# 3-hydroxyacyl-[acyl-carrier-protein] dehydratase (CHLRE_03g208050v5) in Chlamydomonas reinhardtii

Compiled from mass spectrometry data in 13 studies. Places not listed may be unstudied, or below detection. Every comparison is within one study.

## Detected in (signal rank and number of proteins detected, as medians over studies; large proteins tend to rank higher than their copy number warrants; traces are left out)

- cultured cells: rank 750 of 2600 (10 studies, middle half 550 to 1200)

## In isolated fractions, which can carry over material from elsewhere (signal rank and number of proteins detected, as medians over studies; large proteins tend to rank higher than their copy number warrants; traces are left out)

- cultured cells, thylakoids: rank 310 of 2200 (1 study)

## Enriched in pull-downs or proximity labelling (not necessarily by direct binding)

- HA-tagged uS3 pull-down (chloramphenicol) vs wild-type untagged control pull-down [anti-HA pull-downs from Chlamydomonas reinhardtii cells]: 8.9-fold (n=3)
- uL5c-HA pull-down vs untagged control, both after 15 min at 40 °C [anti-HA pull-downs of plastid ribosomes (uL5c-HA) from Chlamydomonas reinhardtii CC-1690 cells vs anti-HA pull-downs from Chlamydomonas reinhardtii CC-1690 cells without HA-tagged protein]: 6.6-fold (n=3)